Title: FILIP1L – Filamin A interacting protein 1 like, Sus scrofa

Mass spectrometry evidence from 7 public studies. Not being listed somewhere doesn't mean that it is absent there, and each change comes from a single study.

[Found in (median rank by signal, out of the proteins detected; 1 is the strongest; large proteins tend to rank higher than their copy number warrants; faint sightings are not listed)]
- artery  rank 310 of 2100 (1 study)
- longissimus dorsi muscle  rank 740 of 5100 (1 study)
- granulosa cells  rank 1900 of 4300 (1 study)
- endometrium  rank 2600 of 5100 (1 study)
- pancreatic ductal organoids  rank 4200 of 8300 (1 study)
- anterior pituitary cells  rank 4200 of 6400 (1 study)

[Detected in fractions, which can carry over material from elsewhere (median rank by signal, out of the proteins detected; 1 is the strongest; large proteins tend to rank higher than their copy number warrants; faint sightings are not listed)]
- artery, decellularized extracellular matrix  rank 600 of 2400 (1 study)

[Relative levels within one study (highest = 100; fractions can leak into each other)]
- jejunum 100, distal colon 60, proximal colon 41

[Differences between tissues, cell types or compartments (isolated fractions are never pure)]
- jejunum vs proximal colon — gastrointestinal mucus of adult pig — 2.2-fold higher (n=3)